## PF3D7_0904700 Bacterial histone-like protein in Plasmodium falciparum

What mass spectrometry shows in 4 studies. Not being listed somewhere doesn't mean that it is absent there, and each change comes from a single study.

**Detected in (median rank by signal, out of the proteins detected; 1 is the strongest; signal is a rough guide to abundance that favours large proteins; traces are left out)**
- gametocytes; #530 of 4300 (1 study)
- cultured cells (Plasmodium falciparum with Homo sapiens); #670 of 2500 (1 study)
- cultured cells; #960 of 4100 (1 study)
- stage V gametocytes; #1500 of 2300 (1 study)

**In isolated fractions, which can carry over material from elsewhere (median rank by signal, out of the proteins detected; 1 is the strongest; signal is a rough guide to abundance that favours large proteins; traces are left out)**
- gametocytes, 25-35% sucrose fraction; #420 of 1600 (1 study)